VIT_01s0011g05230, C2 domain-containing protein, Vitis vinifera

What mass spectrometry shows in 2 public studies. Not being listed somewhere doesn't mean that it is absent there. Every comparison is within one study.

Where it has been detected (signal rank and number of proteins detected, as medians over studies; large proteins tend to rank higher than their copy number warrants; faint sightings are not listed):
leaf; no. 800 of 2300 (1 study)
young leaf (Vitis vinifera with Grapevine red blotch virus); no. 1000 of 2400 (1 study)
young leaf; no. 1100 of 2400 (1 study)
leaf (Vitis vinifera with Grapevine red blotch virus); no. 2000 of 3000 (1 study)

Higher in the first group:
veraison vs pre-veraison [berry mesocarp of Niagara Rosada grapevine]: 3.8-fold (n=3)
post-veraison vs pre-veraison [berry mesocarp of Niagara Rosada grapevine]: 5.9-fold (n=3)
post-veraison vs veraison [berry mesocarp of Niagara Rosada grapevine]: 1.5-fold (n=3)